== PF3D7_1131100 Serpentine receptor, putative in Plasmodium falciparum ==

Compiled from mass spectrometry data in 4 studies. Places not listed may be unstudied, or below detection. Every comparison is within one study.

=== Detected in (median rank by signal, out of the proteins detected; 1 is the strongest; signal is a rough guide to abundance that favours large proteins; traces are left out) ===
- cultured cells	#1100 of 3800 (2 studies, 820 to 1300)
- cultured cells (Plasmodium falciparum with Homo sapiens)	#1600 of 2500 (1 study)
- asexual blood stage (Plasmodium falciparum with Homo sapiens)	#2400 of 5900 (1 study)
- gametocytes	#2200 of 4300 (1 study)